**Ribosomal protein L18 (RPL18), Canis lupus**

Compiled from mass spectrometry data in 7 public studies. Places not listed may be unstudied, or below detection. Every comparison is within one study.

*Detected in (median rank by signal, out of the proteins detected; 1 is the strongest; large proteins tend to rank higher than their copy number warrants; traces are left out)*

- endothelial colony-forming cells; rank 230 of 7200 (1 study)
- MDCK cells; rank 96 of 690 (2 studies, 80 to 110)
- mammary tumor; rank 520 of 2000 (1 study)
- SI-6 cells (Canis lupus familiaris with Influenza A virus); rank 810 of 1300 (1 study)
- MDCK cells (Canis lupus familiaris with Influenza A virus); rank 820 of 1300 (1 study)

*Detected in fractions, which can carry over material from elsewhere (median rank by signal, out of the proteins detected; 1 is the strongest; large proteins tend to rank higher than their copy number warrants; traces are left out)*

- dog uterine stromal cells, extracellular vesicles; rank 33 of 2200 (1 study)
- duodenum, mucus; rank 250 of 3300 (1 study)
- jejunum, mucus; rank 250 of 3500 (1 study)
- cecum, mucus; rank 250 of 2700 (1 study)
- ileum, mucus; rank 290 of 3100 (1 study)
- distal colon, mucus; rank 360 of 3600 (1 study)
- proximal colon, mucus; rank 400 of 3200 (1 study)